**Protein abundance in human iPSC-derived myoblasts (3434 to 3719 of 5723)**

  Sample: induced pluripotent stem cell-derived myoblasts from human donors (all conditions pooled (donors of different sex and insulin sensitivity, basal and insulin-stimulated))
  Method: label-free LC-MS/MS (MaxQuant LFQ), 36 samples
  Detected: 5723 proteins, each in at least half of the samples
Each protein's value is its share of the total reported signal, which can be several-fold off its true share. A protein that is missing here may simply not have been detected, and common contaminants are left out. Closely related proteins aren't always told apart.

Asparaginyl-tRNA synthetase (NARS2) [Q96I59]: 19 ppm; Large ribosomal subunit protein mL50 (MRPL50) [Q8N5N7]: 19 ppm; Anillin (ANLN) [Q9NQW6]: 19 ppm, found in 32 of 36; Thioredoxin-related transmembrane protein 2 (TMX2) [Q9Y320]: 19 ppm; Rab GTPase-binding effector protein 2 (RABEP2) [Q9H5N1]: 19 ppm; Importin-8 (IPO8) [O15397]: 19 ppm; Ran-binding protein 6 (RANBP6) [O60518]: 19 ppm; COMM domain-containing protein 10 (COMMD10) [Q9Y6G5]: 19 ppm; Guanylate kinase (GUK1) [Q16774]: 19 ppm; Ubiquitin-conjugating enzyme E2 E2 (UBE2E2/UBE2E1/UBE2E3) [Q96LR5]: 19 ppm, found in 35 of 36; Arfaptin-2 (ARFIP2) [P53365]: 19 ppm; Small ribosomal subunit protein eS4, Y isoform 1 (RPS4Y1) [P22090]: 19 ppm, found in 21 of 36; Troponin I, fast skeletal muscle (TNNI2) [P48788]: 19 ppm, found in 22 of 36; Pre-mRNA-splicing factor RBM22 (RBM22) [Q9NW64]: 19 ppm, found in 34 of 36; RAB7A-interacting MON1-CCZ1 complex subunit 1 (RIMOC1) [A6NDU8]: 19 ppm; Protein piccolo (PCLO) [Q9Y6V0]: 18 ppm, found in 32 of 36; Membrane cofactor protein (CD46) [P15529]: 18 ppm; IgG receptor FcRn large subunit p51 (FCGRT) [P55899]: 18 ppm, found in 35 of 36; Glutamine--fructose-6-phosphate aminotransferase [isomerizing] 2 (GFPT2) [O94808]: 18 ppm; BLOC-1-related complex subunit 7 (BORCS7) [Q96B45]: 18 ppm.
Exonuclease 3'-5' domain-containing protein 2 (EXD2) [Q9NVH0]: 18 ppm, found in 34 of 36; Cell division cycle protein 23 homolog (CDC23) [Q9UJX2]: 18 ppm; Ribosomal RNA-processing protein 8 (RRP8) [O43159]: 18 ppm; Nipped-B-like protein (NIPBL) [Q6KC79]: 18 ppm; Armadillo repeat-containing X-linked protein 1 (ARMCX1) [Q9P291]: 18 ppm; Mediator of RNA polymerase II transcription subunit 16 (MED16) [Q9Y2X0]: 18 ppm; Disintegrin and metalloproteinase domain-containing protein 9 (ADAM9) [Q13443]: 18 ppm; Vacuole membrane protein 1 (VMP1) [Q96GC9]: 18 ppm; Ergosterol biosynthetic protein 28 homolog (ERG28) [Q9UKR5]: 18 ppm; Centrin-2 (CETN2) [P41208]: 18 ppm, found in 35 of 36; Septin-10 (SEPTIN10) [Q9P0V9]: 18 ppm; Torsin-1A (TOR1A) [O14656]: 18 ppm; Mitogen-activated protein kinase kinase kinase kinase 3 (MAP4K3) [Q8IVH8]: 18 ppm; Small ribosomal subunit protein uS17m (MRPS17) [Q9Y2R5]: 18 ppm; Melanoma inhibitory activity protein 2 (MIA2) [Q96PC5]: 18 ppm; Large ribosomal subunit protein bL28m (MRPL28) [Q13084]: 18 ppm; F-actin-uncapping protein LRRC16A (CARMIL1) [Q5VZK9]: 18 ppm; Suppressor of SWI4 1 homolog (PPAN) [Q9NQ55]: 18 ppm; Reticulophagy regulator 3 (RETREG3) [Q86VR2]: 18 ppm; Endoplasmic reticulum-Golgi intermediate compartment protein 2 (ERGIC2) [Q96RQ1]: 18 ppm.
RISC-loading complex subunit TARBP2 (TARBP2) [Q15633]: 18 ppm; Peptidyl-prolyl cis-trans isomerase FKBP14 (FKBP14) [Q9NWM8]: 18 ppm; Acetoacetyl-CoA synthetase (AACS) [Q86V21]: 18 ppm; Cytochrome P450 20A1 (CYP20A1) [Q6UW02]: 18 ppm; Phosphatidylinositol-3,5-bisphosphate 3-phosphatase MTMR6 (MTMR6) [Q9Y217]: 18 ppm; Transmembrane protein 201 (TMEM201) [Q5SNT2]: 18 ppm; Autophagy-related protein 16-1 (ATG16L1) [Q676U5]: 18 ppm, found in 33 of 36; CLIP-associating protein 2 (CLASP2) [O75122]: 18 ppm; FLYWCH family member 2 (FLYWCH2) [Q96CP2]: 18 ppm, found in 35 of 36; Cap-specific mRNA (nucleoside-2'-O-)-methyltransferase 1 (CMTR1) [Q8N1G2]: 18 ppm; DNA-directed RNA polymerases I, II, and III subunit RPABC5 (POLR2L) [P62875]: 18 ppm; Ubiquitin-associated protein 2 (UBAP2) [Q5T6F2]: 18 ppm, found in 35 of 36; Nucleolar protein 10 (NOL10) [Q9BSC4]: 18 ppm; Acyl-CoA (8-3)-desaturase (FADS1) [O60427]: 18 ppm; MICOS complex subunit MIC27 (APOOL) [Q6UXV4]: 18 ppm, found in 35 of 36; Methylated-DNA--protein-cysteine methyltransferase (MGMT) [P16455]: 18 ppm; EKC/KEOPS complex subunit TP53RK (TP53RK) [Q96S44]: 18 ppm; Homer protein homolog 3 (HOMER3) [Q9NSC5]: 18 ppm; Oxysterol-binding protein-related protein 1 (OSBPL1A) [Q9BXW6]: 18 ppm; Ankyrin repeat domain-containing protein 17 (ANKRD17) [O75179]: 18 ppm.
Conserved oligomeric Golgi complex subunit 3 (COG3) [Q96JB2]: 18 ppm; Serine protease HTRA2, mitochondrial (HTRA2) [O43464]: 18 ppm; Prolyl 3-hydroxylase 2 (P3H2) [Q8IVL5]: 18 ppm, found in 34 of 36; Lethal(3)malignant brain tumor-like protein 2 (L3MBTL2) [Q969R5]: 18 ppm, found in 28 of 36; Dynactin subunit 4 (DCTN4) [Q9UJW0]: 18 ppm; Engulfment and cell motility protein 2 (ELMO2) [Q96JJ3]: 18 ppm; Multimerin-2 (MMRN2) [Q9H8L6]: 18 ppm, found in 18 of 36; Iron-sulfur clusters transporter ABCB7, mitochondrial (ABCB7) [O75027]: 18 ppm; Integrator complex subunit 13 (INTS13) [Q9NVM9]: 18 ppm; Ubiquitin-like modifier-activating enzyme ATG7 (ATG7) [O95352]: 18 ppm, found in 34 of 36; CDK5 regulatory subunit-associated protein 2 (CDK5RAP2) [Q96SN8]: 18 ppm, found in 30 of 36; ADP-ribosylation factor-like protein 6-interacting protein 4 (ARL6IP4) [Q66PJ3]: 18 ppm, found in 31 of 36; Elongin-A (ELOA) [Q14241]: 18 ppm; Protein disulfide isomerase CRELD2 (CRELD2) [Q6UXH1]: 18 ppm; Ras-related protein Rap-2c (RAP2C) [Q9Y3L5]: 18 ppm, found in 34 of 36; NADH-ubiquinone oxidoreductase chain 4 (MT-ND4) [P03905]: 18 ppm; Myotubularin-related protein 12 (MTMR12) [Q9C0I1]: 18 ppm; Protein sidekick-2 (SDK2) [Q58EX2]: 18 ppm; Esterase OVCA2 (OVCA2) [Q8WZ82]: 18 ppm; Surfeit locus protein 6 (SURF6) [O75683]: 18 ppm.
Solute carrier family 12 member 2 (SLC12A2) [P55011]: 18 ppm; E3 ubiquitin-protein ligase Midline-1 (MID1) [O15344]: 18 ppm; Large ribosomal subunit protein mL43 (MRPL43) [Q8N983]: 18 ppm; DBH-like monooxygenase protein 1 (MOXD1) [Q6UVY6]: 18 ppm, found in 30 of 36; tRNA (guanine(27)-N(2))-dimethyltransferase (TRMT1L) [Q7Z2T5]: 18 ppm; p21-activated protein kinase-interacting protein 1 (PAK1IP1) [Q9NWT1]: 18 ppm; Histone acetyltransferase p300 (EP300) [Q09472]: 18 ppm; U3 small nucleolar ribonucleoprotein protein IMP3 (IMP3) [Q9NV31]: 18 ppm; BRCA1-associated protein (BRAP) [Q7Z569]: 18 ppm, found in 29 of 36; Dual specificity mitogen-activated protein kinase kinase 6 (MAP2K6) [P52564]: 18 ppm; Syndetin (VPS50) [Q96JG6]: 18 ppm; Probable ATP-dependent RNA helicase DDX41 (DDX41) [Q9UJV9]: 18 ppm; WD repeat-containing protein 44 (WDR44) [Q5JSH3]: 17 ppm; Inositol 1,4,5-trisphosphate-gated calcium channel ITPR3 (ITPR3) [Q14573]: 17 ppm; UBX domain-containing protein 6 (UBXN6) [Q9BZV1]: 17 ppm; E3 ubiquitin-protein ligase CBL (CBL) [P22681]: 17 ppm, found in 35 of 36; Proline-rich protein PRCC (PRCC) [Q92733]: 17 ppm; PIH1 domain-containing protein 1 (PIH1D1) [Q9NWS0]: 17 ppm; Protein FRG1 (FRG1) [Q14331]: 17 ppm; Tubulin-specific chaperone cofactor E-like protein (TBCEL) [Q5QJ74]: 17 ppm.
Probable carboxypeptidase X1 (CPXM1) [Q96SM3]: 17 ppm, found in 34 of 36; Acyl-coenzyme A thioesterase 13 (ACOT13) [Q9NPJ3]: 17 ppm; GPALPP motifs-containing protein 1 (GPALPP1) [Q8IXQ4]: 17 ppm; Long-chain-fatty-acid--CoA ligase 4 (ACSL4) [O60488]: 17 ppm; Proline-serine-threonine phosphatase-interacting protein 2 (PSTPIP2) [Q9H939]: 17 ppm; Charged multivesicular body protein 2a (CHMP2A) [O43633]: 17 ppm; E3 ubiquitin-protein ligase LRSAM1 (LRSAM1) [Q6UWE0]: 17 ppm; Laminin subunit beta-2 (LAMB2) [P55268]: 17 ppm; Ubiquitin-conjugating enzyme E2 C (UBE2C) [O00762]: 17 ppm, found in 35 of 36; N-acylneuraminate cytidylyltransferase (CMAS) [Q8NFW8]: 17 ppm; Testis-expressed protein 264 (TEX264) [Q9Y6I9]: 17 ppm; WD repeat-containing protein 48 (WDR48) [Q8TAF3]: 17 ppm; Glycine dehydrogenase (decarboxylating), mitochondrial (GLDC) [P23378]: 17 ppm; Soluble lamin-associated protein of 75 kDa (FAM169A) [Q9Y6X4]: 17 ppm; AT-rich interactive domain-containing protein 1B (ARID1B) [Q8NFD5]: 17 ppm; Arpin (ARPIN) [Q7Z6K5]: 17 ppm; Conserved oligomeric Golgi complex subunit 1 (COG1) [Q8WTW3]: 17 ppm; DNA-3-methyladenine glycosylase (MPG) [P29372]: 17 ppm, found in 34 of 36; Calmodulin-regulated spectrin-associated protein 1 (CAMSAP1) [Q5T5Y3]: 17 ppm; Negative elongation factor E (NELFE) [P18615]: 17 ppm.
NFU1 iron-sulfur cluster scaffold homolog, mitochondrial (NFU1) [Q9UMS0]: 17 ppm, found in 31 of 36; HAUS augmin-like complex subunit 6 (HAUS6) [Q7Z4H7]: 17 ppm; Acyl-coenzyme A diphosphatase NUDT19 (NUDT19) [A8MXV4]: 17 ppm; Telomerase RNA component interacting RNase (TRIR) [Q9BQ61]: 17 ppm, found in 34 of 36; WD repeat-containing protein 46 (WDR46) [O15213]: 17 ppm; MAP/microtubule affinity-regulating kinase 3 (MARK3) [P27448]: 17 ppm; DCN1-like protein 5 (DCUN1D5) [Q9BTE7]: 17 ppm, found in 31 of 36; Small ribosomal subunit protein mS33 (MRPS33) [Q9Y291]: 17 ppm; Tyrosine-protein phosphatase non-receptor type 9 (PTPN9) [P43378]: 17 ppm; Vitamin K epoxide reductase complex subunit 1 (VKORC1) [Q9BQB6]: 17 ppm, found in 34 of 36; General transcription factor 3C polypeptide 2 (GTF3C2) [Q8WUA4]: 17 ppm; CWF19-like protein 1 (CWF19L1) [Q69YN2]: 17 ppm; Complex I assembly factor TIMMDC1, mitochondrial (TIMMDC1) [Q9NPL8]: 17 ppm; Protein arginine N-methyltransferase 7 (PRMT7) [Q9NVM4]: 17 ppm; N-acylglucosamine 2-epimerase (RENBP) [P51606]: 17 ppm; GPI-anchor transamidase component GPAA1 (GPAA1) [O43292]: 17 ppm; Ubiquitin domain-containing protein UBFD1 (UBFD1) [O14562]: 17 ppm; Aladin (AAAS) [Q9NRG9]: 17 ppm; NGFI-A-binding protein 2 (NAB2) [Q15742]: 17 ppm; WD repeat-containing protein 37 (WDR37) [Q9Y2I8]: 17 ppm.
Carbonyl reductase [NADPH] 3 (CBR3) [O75828]: 17 ppm; Caveolae-associated protein 2 (CAVIN2) [O95810]: 17 ppm, found in 34 of 36; Galactose-1-phosphate uridylyltransferase (GALT) [P07902]: 17 ppm, found in 35 of 36; Cell adhesion molecule 1 (CADM1) [Q9BY67]: 17 ppm, found in 35 of 36; Cytochrome c oxidase assembly protein COX20, mitochondrial (COX20) [Q5RI15]: 17 ppm; Glucoside xylosyltransferase 1 (GXYLT1) [Q4G148]: 17 ppm; Protein cornichon homolog 4 (CNIH4) [Q9P003]: 17 ppm, found in 21 of 36; Myeloid-associated differentiation marker (MYADM) [Q96S97]: 17 ppm, found in 35 of 36; Glucose-induced degradation protein 8 homolog (GID8) [Q9NWU2]: 17 ppm; General transcription factor IIE subunit 1 (GTF2E1) [P29083]: 17 ppm; Guanine nucleotide-binding protein subunit alpha-11 (GNA11) [P29992]: 17 ppm; Ribosomal RNA small subunit methyltransferase NEP1 (EMG1) [Q92979]: 17 ppm; Rab9 effector protein with kelch motifs (RABEPK) [Q7Z6M1]: 17 ppm; Ankyrin repeat and MYND domain-containing protein 2 (ANKMY2) [Q8IV38]: 17 ppm; Mitochondrial carnitine/acylcarnitine carrier protein (SLC25A20) [O43772]: 17 ppm, found in 29 of 36; Ubiquinone biosynthesis protein COQ9, mitochondrial (COQ9) [O75208]: 17 ppm; Epidermal growth factor receptor (EGFR) [P00533]: 17 ppm, found in 34 of 36; RNA-binding protein 7 (RBM7) [Q9Y580]: 17 ppm; Mitochondrial ribonuclease P catalytic subunit (PRORP) [O15091]: 17 ppm; Zinc-regulated GTPase metalloprotein activator 1A (ZNG1A/ZNG1E/ZNG1C/…) [Q9BRT8]: 17 ppm, found in 35 of 36.
Receptor expression-enhancing protein 3 (REEP3) [Q6NUK4]: 17 ppm; WD repeat-containing protein 13 (WDR13) [Q9H1Z4]: 17 ppm; Vesicle-associated membrane protein 3 (VAMP3) [Q15836]: 17 ppm; Cyclin-dependent kinases regulatory subunit 2 (CKS2) [P33552]: 16 ppm; Dehydrogenase/reductase SDR family member 7B (DHRS7B) [Q6IAN0]: 16 ppm; Kinesin light chain 4 (KLC4) [Q9NSK0]: 16 ppm; Large ribosomal subunit protein bL32m (MRPL32) [Q9BYC8]: 16 ppm, found in 34 of 36; Lysophosphatidylcholine acyltransferase 1 (LPCAT1) [Q8NF37]: 16 ppm; Nectin-3 (NECTIN3) [Q9NQS3]: 16 ppm; Sarcolemmal membrane-associated protein (SLMAP) [Q14BN4]: 16 ppm; PRKC apoptosis WT1 regulator protein (PAWR) [Q96IZ0]: 16 ppm, found in 27 of 36; DNA-directed RNA polymerase I subunit RPA34 (POLR1G) [O15446]: 16 ppm; Inner nuclear membrane protein Man1 (LEMD3) [Q9Y2U8]: 16 ppm; Adenosine 5'-monophosphoramidase HINT3 (HINT3) [Q9NQE9]: 16 ppm; Origin recognition complex subunit 3 (ORC3) [Q9UBD5]: 16 ppm; Phosphatidylinositol 4-kinase beta (PI4KB) [Q9UBF8]: 16 ppm; Diacylglycerol kinase zeta (DGKZ) [Q13574]: 16 ppm; Wolframin (WFS1) [O76024]: 16 ppm; Vesicle transport through interaction with t-SNAREs homolog 1B (VTI1B) [Q9UEU0]: 16 ppm; Ubiquitin carboxyl-terminal hydrolase 4 (USP4) [Q13107]: 16 ppm.
Density-regulated protein (DENR) [O43583]: 16 ppm; 28S rRNA (uridine-N(3))-methyltransferase (SPOUT1) [Q5T280]: 16 ppm; Synemin (SYNM) [O15061]: 16 ppm; Lactadherin (MFGE8) [Q08431]: 16 ppm; Death-inducer obliterator 1 (DIDO1) [Q9BTC0]: 16 ppm; Transcriptional repressor p66-beta (GATAD2B) [Q8WXI9]: 16 ppm; Cytoplasmic protein NCK2 (NCK2) [O43639]: 16 ppm; Peptidyl-prolyl cis-trans isomerase-like 3 (PPIL3) [Q9H2H8]: 16 ppm, found in 35 of 36; Histone acetyltransferase KAT8 (KAT8) [Q9H7Z6]: 16 ppm; Protein unc-119 homolog B (UNC119B) [A6NIH7]: 16 ppm; Retinol dehydrogenase 14 (RDH14) [Q9HBH5]: 16 ppm; Synaptogyrin-2 (SYNGR2) [O43760]: 16 ppm, found in 34 of 36; Germinal-center associated nuclear protein (MCM3AP) [O60318]: 16 ppm; Serine hydroxymethyltransferase, cytosolic (SHMT1) [P34896]: 16 ppm; Fatty acyl-CoA reductase 1 (FAR1) [Q8WVX9]: 16 ppm; E3 ubiquitin-protein ligase Praja-2 (PJA2) [O43164]: 16 ppm; mRNA decay activator protein ZFP36L1 (ZFP36L1) [Q07352]: 16 ppm; Alpha-1,6-mannosyl-glycoprotein 2-beta-N-acetylglucosaminyltransferase (MGAT2) [Q10469]: 16 ppm; Serine/threonine-protein kinase MRCK alpha (CDC42BPA) [Q5VT25]: 16 ppm; E3 ubiquitin-protein ligase makorin-2 (MKRN2) [Q9H000]: 16 ppm.
E3 ubiquitin-protein ligase XIAP (XIAP) [P98170]: 16 ppm, found in 35 of 36; RNA-binding protein with multiple splicing (RBPMS) [Q93062]: 16 ppm; Protein LSM14 homolog B (LSM14B) [Q9BX40]: 16 ppm; FAST kinase domain-containing protein 2, mitochondrial (FASTKD2) [Q9NYY8]: 16 ppm; ADP-ribosylation factor-binding protein GGA2 (GGA2) [Q9UJY4]: 16 ppm; Partitioning defective 6 homolog beta (PARD6B) [Q9BYG5]: 16 ppm; Bifunctional polynucleotide phosphatase/kinase (PNKP) [Q96T60]: 16 ppm; Sec1 family domain-containing protein 2 (SCFD2) [Q8WU76]: 16 ppm; NADH dehydrogenase [ubiquinone] 1 beta subcomplex subunit 4 (NDUFB4) [O95168]: 16 ppm; Zinc finger protein 462 (ZNF462) [Q96JM2]: 16 ppm; General transcription and DNA repair factor IIH helicase subunit XPD (ERCC2) [P18074]: 16 ppm; Mitogen-activated protein kinase kinase kinase 7 (MAP3K7) [O43318]: 16 ppm; ERBB receptor feedback inhibitor 1 (ERRFI1) [Q9UJM3]: 16 ppm; SWI/SNF-related matrix-associated actin-dependent regulator of chromatin subfamily B member 1 (SMARCB1) [Q12824]: 16 ppm; RNA N(6)-adenosine-methyltransferase METTL16 (METTL16) [Q86W50]: 16 ppm; Required for meiotic nuclear division protein 1 homolog (RMND1) [Q9NWS8]: 16 ppm, found in 35 of 36; V-type proton ATPase subunit S1 (ATP6AP1) [Q15904]: 16 ppm; E3 ubiquitin-protein ligase TRIM56 (TRIM56) [Q9BRZ2]: 16 ppm; Branched-chain alpha-ketoacid dehydrogenase kinase (BCKDK) [O14874]: 16 ppm; Tetraspanin-6 (TSPAN6) [O43657]: 16 ppm, found in 34 of 36.
Ubiquitin carboxyl-terminal hydrolase 8 (USP8) [P40818]: 16 ppm; Dual specificity tyrosine-phosphorylation-regulated kinase 1A (DYRK1A) [Q13627]: 16 ppm; Integrin alpha-7 (ITGA7) [Q13683]: 16 ppm; Chromosome-associated kinesin KIF4A (KIF4A) [O95239]: 16 ppm; Coiled-coil domain-containing protein 97 (CCDC97) [Q96F63]: 16 ppm; Tyrosyl-DNA phosphodiesterase 1 (TDP1) [Q9NUW8]: 16 ppm, found in 35 of 36; Ribosome-releasing factor 2, mitochondrial (GFM2) [Q969S9]: 16 ppm; Sentrin-specific protease 3 (SENP3) [Q9H4L4]: 16 ppm; Neuropilin-2 (NRP2) [O60462]: 16 ppm; Glutaryl-CoA dehydrogenase, mitochondrial (GCDH) [Q92947]: 16 ppm; Oxysterol-binding protein-related protein 11 (OSBPL11) [Q9BXB4]: 16 ppm; Hyaluronan and proteoglycan link protein 1 (HAPLN1) [P10915]: 16 ppm, found in 33 of 36; eEF1A lysine and N-terminal methyltransferase (METTL13) [Q8N6R0]: 16 ppm; NADH dehydrogenase [ubiquinone] iron-sulfur protein 5 (NDUFS5) [O43920]: 16 ppm, found in 35 of 36; SWI/SNF-related matrix-associated actin-dependent regulator of chromatin subfamily D member 3 (SMARCD3) [Q6STE5]: 16 ppm; Pre-mRNA 3'-end-processing factor FIP1 (FIP1L1) [Q6UN15]: 16 ppm, found in 35 of 36; Lon protease homolog 2, peroxisomal (LONP2) [Q86WA8]: 16 ppm; NudC domain-containing protein 2 (NUDCD2) [Q8WVJ2]: 16 ppm; COMM domain-containing protein 5 (COMMD5) [Q9GZQ3]: 16 ppm; Ras and Rab interactor 1 (RIN1) [Q13671]: 16 ppm.
FAD synthase (FLAD1) [Q8NFF5]: 16 ppm; Small integral membrane protein 12 (SMIM12) [Q96EX1]: 15 ppm, found in 34 of 36; tRNA N6-adenosine threonylcarbamoyltransferase (OSGEP) [Q9NPF4]: 15 ppm; NAD-dependent protein deacylase sirtuin-6 (SIRT6) [Q8N6T7]: 15 ppm, found in 28 of 36; N-acetyltaurine hydrolase (PTER) [Q96BW5]: 15 ppm; DnaJ homolog subfamily C member 5 (DNAJC5) [Q9H3Z4]: 15 ppm; UPF0598 protein C8orf82 (C8orf82) [Q6P1X6]: 15 ppm; Anaphase-promoting complex subunit 7 (ANAPC7) [Q9UJX3]: 15 ppm; 18S rRNA (guanine-N(7))-methyltransferase (BUD23) [O43709]: 15 ppm; DENN domain-containing protein 10 (DENND10/DENND10P1) [Q8TCE6]: 15 ppm; Glutaredoxin-1 (GLRX) [P35754]: 15 ppm; RNA-binding protein PNO1 (PNO1) [Q9NRX1]: 15 ppm; Tensin-1 (TNS1) [Q9HBL0]: 15 ppm; Bromodomain-containing protein 8 (BRD8) [Q9H0E9]: 15 ppm; Serine/threonine-protein kinase D2 (PRKD2) [Q9BZL6]: 15 ppm; Protein odr-4 homolog (ODR4) [Q5SWX8]: 15 ppm; G2/mitotic-specific cyclin-B1 (CCNB1) [P14635]: 15 ppm, found in 26 of 36; Ribosome biogenesis protein NSA2 homolog (NSA2) [O95478]: 15 ppm, found in 33 of 36; Coiled-coil and C2 domain-containing protein 1B (CC2D1B) [Q5T0F9]: 15 ppm; RNA exonuclease 4 (REXO4) [Q9GZR2]: 15 ppm.
Mesoderm induction early response protein 1 (MIER1) [Q8N108]: 15 ppm; DDB1- and CUL4-associated factor 1 (DCAF1) [Q9Y4B6]: 15 ppm; Synaptosomal-associated protein 29 (SNAP29) [O95721]: 15 ppm; DENN domain-containing protein 4C (DENND4C) [Q5VZ89]: 15 ppm; Putative GTP-binding protein 6 (GTPBP6) [O43824]: 15 ppm; RNA polymerase II subunit A C-terminal domain phosphatase (CTDP1) [Q9Y5B0]: 15 ppm; Trans-Golgi network integral membrane protein 2 (TGOLN2) [O43493]: 15 ppm; Protein sel-1 homolog 1 (SEL1L) [Q9UBV2]: 15 ppm; Conserved oligomeric Golgi complex subunit 4 (COG4) [Q9H9E3]: 15 ppm; Neurogenic locus notch homolog protein 1 (NOTCH1) [P46531]: 15 ppm; Kinesin-like protein KIF3A (KIF3A) [Q9Y496]: 15 ppm; EGF domain-specific O-linked N-acetylglucosamine transferase (EOGT) [Q5NDL2]: 15 ppm; Trafficking protein particle complex subunit 12 (TRAPPC12) [Q8WVT3]: 15 ppm; Intraflagellar transport protein 25 homolog (IFT25) [Q9Y547]: 15 ppm, found in 35 of 36; Protein AF1q (MLLT11) [Q13015]: 15 ppm; GPI-anchor transamidase (PIGK) [Q92643]: 15 ppm; Cyclin-Y (CCNY) [Q8ND76]: 15 ppm; Cdc42 effector protein 5 (CDC42EP5) [Q6NZY7]: 15 ppm, found in 35 of 36; Fibronectin type-III domain-containing protein 3A (FNDC3A) [Q9Y2H6]: 15 ppm; Oxidation resistance protein 1 (OXR1) [Q8N573]: 15 ppm.
Transcription initiation factor IIB (GTF2B) [Q00403]: 15 ppm; Serine/threonine-protein kinase 3 (STK3) [Q13188]: 15 ppm; E3 ubiquitin-protein ligase TRIM32 (TRIM32) [Q13049]: 15 ppm, found in 35 of 36; Protein TASOR (TASOR) [Q9UK61]: 15 ppm; NF-kappa-B essential modulator (IKBKG) [Q9Y6K9]: 15 ppm; Vacuolar protein sorting-associated protein 51 homolog (VPS51) [Q9UID3]: 15 ppm.